Title: lys-7 – Homoisocitrate dehydrogenase, Neurospora crassa [Q7SH15]

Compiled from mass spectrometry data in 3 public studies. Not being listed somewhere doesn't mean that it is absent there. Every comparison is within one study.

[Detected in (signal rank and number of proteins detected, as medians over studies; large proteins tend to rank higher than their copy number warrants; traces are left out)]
• cultured cells — #210 of 3200 (2 studies, 200 to 220)
• mycelium — #360 of 3600 (1 study)
• conidia — #480 of 3600 (1 study)